## Arabidopsis thaliana ABCA7 (ABC transporter A family member 7)

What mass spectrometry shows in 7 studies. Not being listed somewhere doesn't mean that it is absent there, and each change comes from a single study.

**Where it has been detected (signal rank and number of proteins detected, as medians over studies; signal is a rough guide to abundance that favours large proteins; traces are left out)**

* root [rank 2300 of 7600 (3 studies, 2300 to 3800)]

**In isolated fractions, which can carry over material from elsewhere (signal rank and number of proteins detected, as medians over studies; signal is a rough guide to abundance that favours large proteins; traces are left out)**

* cultured cells, clathrin-coated vesicles [rank 400 of 3400 (1 study)]
* root, plasma membrane [rank 520 of 4800 (1 study)]

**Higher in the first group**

* Arabidopsis thaliana plants | nitrogen starvation vs control with nitrogen, in atg5 knockout | quantified only in atg5 N starvation (n=4)
* Arabidopsis thaliana plants | nitrogen starvation vs control with nitrogen, in atg8 nine-gene mutant | 6.9-fold (n=4)

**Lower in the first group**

* roots of 11-day-old Arabidopsis thaliana seedlings | 10 mM KNO3 vs 1 mM KNO3, in nlp7 mutant | 1.9-fold (n=4)
* roots of 11-day-old Arabidopsis thaliana seedlings | 10 mM KNO3 vs 1 mM KNO3, in anac mutant | 2.4-fold (n=3)

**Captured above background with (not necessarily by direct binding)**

* streptavidin pull-downs from roots of Arabidopsis thaliana seedlings fed biotin | CASP1-TurboID vs cytosolic TurboID | quantified only in CASP1-TurboID (n=3)